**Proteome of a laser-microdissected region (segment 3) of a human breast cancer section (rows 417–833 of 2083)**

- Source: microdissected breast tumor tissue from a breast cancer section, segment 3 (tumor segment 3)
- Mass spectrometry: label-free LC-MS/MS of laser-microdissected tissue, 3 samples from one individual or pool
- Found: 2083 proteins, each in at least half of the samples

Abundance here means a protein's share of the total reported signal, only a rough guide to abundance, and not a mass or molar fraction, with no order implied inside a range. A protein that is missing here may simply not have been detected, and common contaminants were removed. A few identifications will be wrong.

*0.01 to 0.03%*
- Alpha-1B-glycoprotein (A1BG)
- Alanine--tRNA ligase, cytoplasmic (AARS1)
- Putative protein-lysine deacylase ABHD14B (ABHD14B)
- Short/branched chain specific acyl-CoA dehydrogenase, mitochondrial (ACADSB)
- Very long-chain specific acyl-CoA dehydrogenase, mitochondrial (ACADVL)
- Acetyl-CoA acetyltransferase, mitochondrial (ACAT1)
- ATP-citrate synthase (ACLY)
- Peroxisomal acyl-coenzyme A oxidase 3 (ACOX3)
- Alpha-centractin (ACTR1A)
- Double-stranded RNA-specific adenosine deaminase (ADAR)
- Alcohol dehydrogenase class-3 (ADH5)
- Anterior gradient protein 2 homolog (AGR2)
- Anterior gradient protein 3 (AGR3)
- Protein AHNAK2 (AHNAK2)
- Adenylate kinase 2, mitochondrial (AK2)
- Aldo-keto reductase family 1 member B1 (AKR1B1)
- Aldehyde dehydrogenase 1A1 (ALDH1A1)
- Aldehyde dehydrogenase X, mitochondrial (ALDH1B1)
- Aldehyde dehydrogenase, mitochondrial (ALDH2)
- Alpha-aminoadipic semialdehyde dehydrogenase (ALDH7A1)
- Protein AMBP (AMBP)
- Acidic leucine-rich nuclear phosphoprotein 32 family member A (ANP32A)
- Annexin A11 (ANXA11)
- Annexin A7 (ANXA7)
- AP-1 complex subunit beta-1 (AP1B1)
- AP-2 complex subunit alpha-1 (AP2A1)
- AP-2 complex subunit mu (AP2M1)
- Acylamino-acid-releasing enzyme (APEH)
- DNA repair nuclease/redox regulator APEX1 (APEX1)
- Adipocyte plasma membrane-associated protein (APMAP)
- Apolipoprotein C-III (APOC3)
- Beta-2-glycoprotein 1 (APOH)
- Adenine phosphoribosyltransferase (APRT)
- Coatomer subunit delta (ARCN1)
- ADP-ribosylation factor 3 (ARF3/ARF1)
- Arginase-1 (ARG1)
- Rho GTPase-activating protein 1 (ARHGAP1)
- Rho GDP-dissociation inhibitor 1 (ARHGDIA)
- Rho GDP-dissociation inhibitor 2 (ARHGDIB)
- Actin-related protein 2/3 complex subunit 3 (ARPC3)
- Actin-related protein 2/3 complex subunit 5 (ARPC5)
- Sarcoplasmic/endoplasmic reticulum calcium ATPase 2 (ATP2A2)
- ATP synthase F(1) complex subunit gamma, mitochondrial (ATP5F1C)
- ATP synthase peripheral stalk subunit d, mitochondrial (ATP5PD)
- ATP synthase peripheral stalk subunit OSCP, mitochondrial (ATP5PO)
- V-type proton ATPase catalytic subunit A (ATP6V1A)
- V-type proton ATPase subunit B, brain isoform (ATP6V1B2)
- Beta-2-microglobulin (B2M)
- B-cell receptor-associated protein 31 (BCAP31)
- Bleomycin hydrolase (BLMH)
- Complement C1q subcomponent subunit B (C1QB)
- Complement component 1 Q subcomponent-binding protein, mitochondrial (C1QBP)
- Complement C1q subcomponent subunit C (C1QC)
- Complement C1r subcomponent (C1R)
- Complement C1s subcomponent (C1S)
- Complement component C9 (C9)
- Calumenin (CALU)
- Calcium/calmodulin-dependent protein kinase type II subunit delta (CAMK2D)
- F-actin-capping protein subunit alpha-2 (CAPZA2)
- Calpastatin (CAST)
- Carbonyl reductase [NADPH] 1 (CBR1)
- Chromobox protein homolog 3 (CBX3)
- Cell cycle and apoptosis regulator protein 2 (CCAR2)
- CD44 antigen (CD44)
- CD5 antigen-like (CD5L)
- HLA class II histocompatibility antigen gamma chain (CD74)
- Hsp90 co-chaperone Cdc37 (CDC37)
- Cell division control protein 42 homolog (CDC42)
- Charged multivesicular body protein 4a (CHMP4A)
- C-type lectin domain family 11 member A (CLEC11A)
- Tetranectin (CLEC3B)
- Chloride intracellular channel protein 4 (CLIC4)
- UMP-CMP kinase 2, mitochondrial (CMPK2)
- Calponin-2 (CNN2)
- Calponin-3 (CNN3)
- Collagen alpha-1(XI) chain (COL11A1)
- Collagen alpha-1(V) chain (COL5A1)
- Catechol O-methyltransferase (COMT)
- Coatomer subunit beta' (COPB2)
- Coatomer subunit epsilon (COPE)
- Coronin-1C (CORO1C)
- Coactosin-like protein (COTL1)
- Copine-3 (CPNE3)
- Rootletin (CROCC)
- Cysteine and glycine-rich protein 1 (CSRP1)
- Catenin alpha-1 (CTNNA1)
- Catenin delta-1 (CTNND1)
- NADH-cytochrome b5 reductase 1 (CYB5R1)
- CYFIP-related Rac1 interactor B (CYRIB)
- Aspartate--tRNA ligase, cytoplasmic (DARS1)
- Acyl-CoA-binding protein (DBI)
- Drebrin-like protein (DBNL)
- Dynactin subunit 1 (DCTN1)
- Dynactin subunit 2 (DCTN2)
- DNA damage-binding protein 1 (DDB1)
- Dolichyl-diphosphooligosaccharide--protein glycosyltransferase 48 kDa subunit (DDOST)
- ATP-dependent RNA helicase DDX1 (DDX1)
- ATP-dependent RNA helicase DDX3X (DDX3X/DDX3Y)
- Probable ATP-dependent RNA helicase DDX5 (DDX5)
- 2,4-dienoyl-CoA reductase [(3E)-enoyl-CoA-producing], mitochondrial (DECR1)
- ATP-dependent RNA helicase DHX15 (DHX15)
- Dihydrolipoyl dehydrogenase, mitochondrial (DLD)
- Dynamin-2 (DNM2)
- Dipeptidyl peptidase 3 (DPP3)
- Enoyl-CoA hydratase, mitochondrial (ECHS1)
- Extracellular matrix protein 1 (ECM1)
- Elongation factor 1-beta (EEF1B2)
- EH domain-containing protein 1 (EHD1)
- EH domain-containing protein 4 (EHD4)
- Interferon-induced, double-stranded RNA-activated protein kinase (EIF2AK2)
- Eukaryotic translation initiation factor 2 subunit 1 (EIF2S1)
- Eukaryotic translation initiation factor 2 subunit 3 (EIF2S3/EIF2S3B)
- Eukaryotic translation initiation factor 3 subunit A (EIF3A)
- Eukaryotic translation initiation factor 3 subunit B (EIF3B)
- Eukaryotic translation initiation factor 3 subunit C (EIF3C/EIF3CL)
- Eukaryotic initiation factor 4A-II (EIF4A2)
- Eukaryotic initiation factor 4A-III (EIF4A3)
- Eukaryotic translation initiation factor 4 gamma 1 (EIF4G1)
- Enhancer of rudimentary homolog (ERH)
- Endoplasmic reticulum resident protein 29 (ERP29)
- Endoplasmic reticulum resident protein 44 (ERP44)
- S-formylglutathione hydrolase (ESD)
- Ena/VASP-like protein (EVL)
- Coagulation factor XIII A chain (F13A1)
- Prothrombin (F2)
- Fatty acid-binding protein 5 (FABP5)
- Oxaloacetate tautomerase FAHD1, mitochondrial (FAHD1)
- Constitutive coactivator of PPAR-gamma-like protein 1 (FAM120A)
- rRNA 2'-O-methyltransferase fibrillarin (FBL)
- Fermitin family homolog 3 (FERMT3)
- Fumarate hydratase, mitochondrial (FH)
- Peptidyl-prolyl cis-trans isomerase FKBP3 (FKBP3)
- Ferritin heavy chain (FTH1)
- Far upstream element-binding protein 1 (FUBP1)
- RNA-binding protein FUS (FUS)
- Ras GTPase-activating protein-binding protein 1 (G3BP1)
- Glucose-6-phosphate 1-dehydrogenase (G6PD)
- Glycine--tRNA ligase (GARS1)
- Glutamine--fructose-6-phosphate aminotransferase [isomerizing] 1 (GFPT1)
- GDP-L-fucose synthase (GFUS)
- GTPase IMAP family member 4 (GIMAP4)
- Lactoylglutathione lyase (GLO1)
- Glyoxalase domain-containing protein 4 (GLOD4)
- Guanine nucleotide-binding protein G(I)/G(S)/G(T) subunit beta-2 (GNB2)
- Glucosamine-6-phosphate deaminase 1 (GNPDA1/GNPDA2)
- Golgin subfamily A member 3 (GOLGA3)
- Glycerol-3-phosphate dehydrogenase, mitochondrial (GPD2)
- Glutathione peroxidase 1 (GPX1)
- Glutathione reductase, mitochondrial (GSR)
- Glutathione S-transferase kappa 1 (GSTK1)
- Histone H1.5 (H1-5)
- Trifunctional enzyme subunit beta, mitochondrial (HADHB)
- Histidine--tRNA ligase, cytoplasmic (HARS1)
- Hematopoietic lineage cell-specific protein (HCLS1)
- Hepatoma-derived growth factor (HDGF)
- Heme-binding protein 1 (HEBP1)
- E3 ubiquitin-protein ligase HECTD1 (HECTD1)
- HLA class II histocompatibility antigen, DR alpha chain (HLA-DRA)
- HLA class II histocompatibility antigen, DRB1 beta chain (HLA-DRB1)
- High mobility group protein B2 (HMGB2)
- Heterogeneous nuclear ribonucleoprotein A0 (HNRNPA0)
- Heterogeneous nuclear ribonucleoprotein A/B (HNRNPAB)
- Heterogeneous nuclear ribonucleoprotein D-like (HNRNPDL)
- Heterogeneous nuclear ribonucleoprotein F (HNRNPF)
- Heterogeneous nuclear ribonucleoprotein H2 (HNRNPH2)
- Heterogeneous nuclear ribonucleoprotein H3 (HNRNPH3)
- Heterogeneous nuclear ribonucleoprotein U-like protein 1 (HNRNPUL1)
- Heterochromatin protein 1-binding protein 3 (HP1BP3)
- Histidine-rich glycoprotein (HRG)
- 3-hydroxyacyl-CoA dehydrogenase type-2 (HSD17B10)
- Serine protease HTRA1 (HTRA1)
- Isoleucine--tRNA ligase, cytoplasmic (IARS1)
- Isoleucine--tRNA ligase, mitochondrial (IARS2)
- Gamma-interferon-inducible protein 16 (IFI16)
- Gamma-interferon-inducible lysosomal thiol reductase (IFI30)
- Interferon-induced protein with tetratricopeptide repeats 2 (IFIT2)
- Immunoglobulin kappa variable 3-20 (IGKV3-20)
- Interleukin enhancer-binding factor 2 (ILF2)
- Scaffold protein ILK (ILK)
- MICOS complex subunit MIC60 (IMMT)
- Integrin beta-1 (ITGB1)
- Inter-alpha-trypsin inhibitor heavy chain H4 (ITIH4)
- Immunoglobulin J chain (JCHAIN)
- BTB/POZ domain-containing protein KCTD12 (KCTD12)
- Far upstream element-binding protein 2 (KHSRP)
- Kinesin-1 heavy chain (KIF5B)
- LIM and SH3 domain protein 1 (LASP1)
- Mitochondrial proton/calcium exchanger protein (LETM1)
- Galectin-3 (LGALS3)
- Protein ERGIC-53 (LMAN1)
- Vesicular integral-membrane protein VIP36 (LMAN2)
- Prolow-density lipoprotein receptor-related protein 1 (LRP1)
- Leucine-rich repeat-containing protein 59 (LRRC59)
- Leukotriene A-4 hydrolase (LTA4H)
- Lysozyme C (LYZ)
- Mitogen-activated protein kinase 1 (MAPK1)
- Myristoylated alanine-rich C-kinase substrate (MARCKS)
- Lactadherin (MFGE8)
- Matrix metalloproteinase-14 (MMP14)
- 72 kDa type IV collagenase (MMP2)
- Small ribosomal subunit protein mS22 (MRPS22)
- Cytochrome c oxidase subunit 2 (MT-CO2)
- C-1-tetrahydrofolate synthase, cytoplasmic (MTHFD1)
- Myotrophin (MTPN)
- Mucin-1 (MUC1)
- Interferon-induced GTP-binding protein Mx2 (MX2)
- Matrix-remodeling-associated protein 5 (MXRA5)
- Myosin-10 (MYH10)
- Myosin-14 (MYH14)
- Myosin light chain kinase, smooth muscle (MYLK)
- Unconventional myosin-Ib (MYO1B)
- Unconventional myosin-Ic (MYO1C)
- Myoferlin (MYOF)
- Nascent polypeptide-associated complex subunit alpha (NACA)
- Nicotinamide phosphoribosyltransferase (NAMPT)
- N-acetylneuraminate-9-phosphate synthase (NANS)
- Nucleosome assembly protein 1-like 4 (NAP1L4)
- Nicotinate phosphoribosyltransferase (NAPRT)
- Asparagine--tRNA ligase, cytoplasmic (NARS1)
- NAD(P)H-hydrate epimerase (NAXE)
- NADH-ubiquinone oxidoreductase 75 kDa subunit, mitochondrial (NDUFS1)
- Na(+)/H(+) exchange regulatory cofactor NHE-RF1 (NHERF1)
- Nucleolar protein 56 (NOP56)
- Nucleolar protein 58 (NOP58)
- Puromycin-sensitive aminopeptidase (NPEPPS)
- Nephronectin (NPNT)
- Cytosolic 5'-nucleotidase 3A (NT5C3A)
- Nuclear transport factor 2 (NUTF2)
- Obg-like ATPase 1 (OLA1)
- Olfactomedin-like protein 3 (OLFML3)
- Alpha-1-acid glycoprotein 1 (ORM1)
- Ubiquitin thioesterase OTUB1 (OTUB1)
- Bifunctional phosphoribosylaminoimidazole carboxylase/phosphoribosylaminoimidazole succinocarboxamide synthetase (PAICS)
- Serine/threonine-protein kinase PAK 2 (PAK2/PAK3)
- Poly(rC)-binding protein 2 (PCBP2)
- Phosphoenolpyruvate carboxykinase [GTP], mitochondrial (PCK2)
- Proliferating cell nuclear antigen (PCNA)
- Procollagen C-endopeptidase enhancer 1 (PCOLCE)
- Prenylcysteine oxidase 1 (PCYOX1)
- Programmed cell death protein 4 (PDCD4)
- PDZ and LIM domain protein 5 (PDLIM5)
- Pyridoxal-dependent decarboxylase domain-containing protein 1 (PDXDC1)
- 6-phosphogluconate dehydrogenase, decarboxylating (PGD)
- 6-phosphogluconolactonase (PGLS)
- Phosphoglucomutase-1 (PGM1)
- Phosphopentomutase (PGM2)
- Plasminogen (PLG)
- Perilipin-3 (PLIN3)
- Purine nucleoside phosphorylase (PNP)
- Protein POF1B (POF1B)
- Inorganic pyrophosphatase (PPA1)
- Serine/threonine-protein phosphatase PP1-beta catalytic subunit (PPP1CB)
- Serine/threonine-protein phosphatase 2A catalytic subunit alpha isoform (PPP2CA)
- Thioredoxin-dependent peroxide reductase, mitochondrial (PRDX3)
- Peroxiredoxin-4 (PRDX4)
- Phosphatidylinositol 3,4,5-trisphosphate-dependent Rac exchanger 1 protein (PREX1)
- Pre-mRNA-processing factor 19 (PRPF19)
- Proteasome subunit alpha type-2 (PSMA2)
- Proteasome subunit alpha type-3 (PSMA3)
- Proteasome subunit alpha type-4 (PSMA4)
- Proteasome subunit beta type-10 (PSMB10)
- Proteasome subunit beta type-3 (PSMB3)
- Proteasome subunit beta type-4 (PSMB4)
- Proteasome subunit beta type-8 (PSMB8)
- Proteasome subunit beta type-9 (PSMB9)
- 26S proteasome regulatory subunit 4 (PSMC1)
- 26S proteasome regulatory subunit 7 (PSMC2)
- 26S proteasome regulatory subunit 6A (PSMC3)
- 26S proteasome regulatory subunit 6B (PSMC4)
- 26S proteasome regulatory subunit 8 (PSMC5)
- 26S proteasome regulatory subunit 10B (PSMC6)
- 26S proteasome non-ATPase regulatory subunit 1 (PSMD1)
- 26S proteasome non-ATPase regulatory subunit 11 (PSMD11)
- 26S proteasome non-ATPase regulatory subunit 2 (PSMD2)
- 26S proteasome non-ATPase regulatory subunit 3 (PSMD3)
- 26S proteasome non-ATPase regulatory subunit 4 (PSMD4)
- 26S proteasome non-ATPase regulatory subunit 6 (PSMD6)
- Prostaglandin E synthase 3 (PTGES3)
- Serine/threonine-protein phosphatase 2A activator (PTPA)
- Receptor-type tyrosine-protein phosphatase C (PTPRC)
- Glycogen phosphorylase, liver form (PYGL)
- Glutamine--tRNA ligase (QARS1)
- Dihydropteridine reductase (QDPR)
- Ras-related protein Rab-11B (RAB11B/RAB11A)
- Ras-related protein Rab-18 (RAB18)
- Ras-related protein Rab-1B (RAB1B)
- Ras-related protein Rab-2A (RAB2A/RAB2B)
- Ras-related protein Rab-5C (RAB5C)
- Ras-related protein Rab-6A (RAB6A)
- Ras-related C3 botulinum toxin substrate 1 (RAC1/RAC3)
- UV excision repair protein RAD23 homolog B (RAD23B)
- RNA-binding protein Raly (RALY)
- GTP-binding nuclear protein Ran (RAN)
- Ras-related protein Rap-1b (RAP1B/RAP1BL)
- RNA-binding motif protein, X chromosome (RBMX/RBMXL1)
- Reticulocalbin-1 (RCN1)
- Reticulocalbin-3 (RCN3)
- ATP-dependent DNA helicase Q1 (RECQL)
- Receptor expression-enhancing protein 5 (REEP5)
- Rho-related GTP-binding protein RhoC (RHOC)
- Ribonuclease 7 (RNASE7)
- RNA-binding protein RO60 (RO60)
- Large ribosomal subunit protein uL16 (RPL10)
- Large ribosomal subunit protein uL1 (RPL10A)
- Large ribosomal subunit protein uL5 (RPL11)
- Large ribosomal subunit protein uL11 (RPL12)
- Large ribosomal subunit protein eL13 (RPL13)
- Large ribosomal subunit protein uL13 (RPL13A)
- Large ribosomal subunit protein eL14 (RPL14)
- Large ribosomal subunit protein eL15 (RPL15)
- Large ribosomal subunit protein uL22 (RPL17)
- Large ribosomal subunit protein eL20 (RPL18A)
- Large ribosomal subunit protein eL19 (RPL19)
- Large ribosomal subunit protein eL22 (RPL22)
- Large ribosomal subunit protein uL14 (RPL23)
- Large ribosomal subunit protein uL23 (RPL23A)
- Large ribosomal subunit protein eL27 (RPL27)
- Large ribosomal subunit protein uL15 (RPL27A)
- Large ribosomal subunit protein uL3 (RPL3)
- Large ribosomal subunit protein eL30 (RPL30)
- Large ribosomal subunit protein eL31 (RPL31)
- Large ribosomal subunit protein eL36 (RPL36)
- Large ribosomal subunit protein uL30 (RPL7)
- Large ribosomal subunit protein uL2 (RPL8)
- Large ribosomal subunit protein uL6 (RPL9)
- Large ribosomal subunit protein P1 (RPLP1)
- Dolichyl-diphosphooligosaccharide--protein glycosyltransferase subunit 2 (RPN2)
- Small ribosomal subunit protein uS17 (RPS11)
- Small ribosomal subunit protein eS12 (RPS12)
- Small ribosomal subunit protein uS15 (RPS13)
- Small ribosomal subunit protein uS11 (RPS14)
- Small ribosomal subunit protein uS8 (RPS15A)
- Small ribosomal subunit protein uS9 (RPS16)
- Small ribosomal subunit protein eS17 (RPS17)
- Small ribosomal subunit protein eS19 (RPS19)
- Small ribosomal subunit protein uS5 (RPS2)
- Small ribosomal subunit protein uS10 (RPS20)
- Small ribosomal subunit protein uS7 (RPS5)
- Small ribosomal subunit protein eS6 (RPS6)
- Small ribosomal subunit protein eS7 (RPS7)
- Small ribosomal subunit protein uS4 (RPS9)
- RNA-splicing ligase RtcB homolog (RTCB)
- Reticulon-4 (RTN4)
- RuvB-like 1 (RUVBL1)
- RuvB-like 2 (RUVBL2)
- Protein S100-A11 (S100A11)
- Serine--tRNA ligase, cytoplasmic (SARS1)
- Lysosome membrane protein 2 (SCARB2)
- Sterol carrier protein 2 (SCP2)
- Succinate dehydrogenase [ubiquinone] flavoprotein subunit, mitochondrial (SDHA)
- Protein SEC13 homolog (SEC13)
- Vesicle-trafficking protein SEC22b (SEC22B)
- Protein transport protein Sec23B (SEC23B)
- Protein transport protein Sec31A (SEC31A)
- Septin-11 (SEPTIN11)
- Septin-9 (SEPTIN9)
- Serpin B6 (SERPINB6)
- Serpin B9 (SERPINB9)
- Antithrombin-III (SERPINC1)
- Plasma protease C1 inhibitor (SERPING1)
- Splicing factor 3B subunit 3 (SF3B3)
- Sideroflexin-3 (SFXN3)
- SH3 domain-binding glutamic acid-rich-like protein 3 (SH3BGRL3)
- Mitochondrial adenyl nucleotide antiporter SLC25A24 (SLC25A24)
- Solute carrier family 25 member 3 (SLC25A3)
- ADP/ATP translocase 3 (SLC25A6)
- U5 small nuclear ribonucleoprotein 200 kDa helicase (SNRNP200)
- Small nuclear ribonucleoprotein Sm D2 (SNRPD2)
- Sorting nexin-1 (SNX1)
- Sorting nexin-2 (SNX2)
- Sorting nexin-6 (SNX6)
- SPARC (SPARC)
- Sushi repeat-containing protein SRPX2 (SRPX2)
- Serine/arginine-rich splicing factor 1 (SRSF1)
- Serine/arginine-rich splicing factor 7 (SRSF7)
- Lupus La protein (SSB)
- Single-stranded DNA-binding protein, mitochondrial (SSBP1)
- Hsc70-interacting protein (ST13/ST13P4/ST13P5)
- Signal transducer and activator of transcription 3 (STAT3)
- Syntaxin-binding protein 2 (STXBP2)
- Activated RNA polymerase II transcriptional coactivator p15 (SUB1)
- Succinate--CoA ligase [GDP-forming] subunit beta, mitochondrial (SUCLG2)
- SUN domain-containing protein 2 (SUN2)
- Heterogeneous nuclear ribonucleoprotein Q (SYNCRIP)
- Tapasin (TAPBP)
- Threonine--tRNA ligase 1, cytoplasmic (TARS1)
- Thy-1 membrane glycoprotein (THY1)
- Metalloproteinase inhibitor 3 (TIMP3)
- Transmembrane emp24 domain-containing protein 10 (TMED10)
- Transmembrane emp24 domain-containing protein 7 (TMED7/TICAM2)
- Transmembrane protein 43 (TMEM43)
- Lamina-associated polypeptide 2, isoforms beta/gamma (TMPO)
- Tryptase alpha/beta-1 (TPSAB1/TPSB2)
- Translationally-controlled tumor protein (TPT1)
- E3 ubiquitin/ISG15 ligase TRIM25 (TRIM25)
- Tubulin--tyrosine ligase-like protein 12 (TTLL12)
- Tubulin alpha-1A chain (TUBA1A/TUBA3D/TUBA3C)
- Tubulin alpha-1C chain (TUBA1C)
- Tubulin beta-6 chain (TUBB6)
- Twinfilin-2 (TWF2)
- Thioredoxin domain-containing protein 17 (TXNDC17)
- Ubiquitin-like modifier-activating enzyme 7 (UBA7)
- SUMO-conjugating enzyme UBC9 (UBE2I)
- Ubiquitin/ISG15-conjugating enzyme E2 L6 (UBE2L6)
- Ubiquitin-conjugating enzyme E2 N (UBE2N)
- Ubiquitin carboxyl-terminal hydrolase isozyme L1 (UCHL1)
- UTP--glucose-1-phosphate uridylyltransferase (UGP2)
- Cytochrome b-c1 complex subunit 1, mitochondrial (UQCRC1)
- Cytochrome b-c1 complex subunit 2, mitochondrial (UQCRC2)
- General vesicular transport factor p115 (USO1)
- Ubiquitin carboxyl-terminal hydrolase 5 (USP5)
- Valine--tRNA ligase (VARS1)
- Non-selective voltage-gated ion channel VDAC3 (VDAC3)
- Vacuolar protein sorting-associated protein 35 (VPS35)
- Exportin-1 (XPO1)
- 14-3-3 protein gamma (YWHAG)
- Zyxin (ZYX)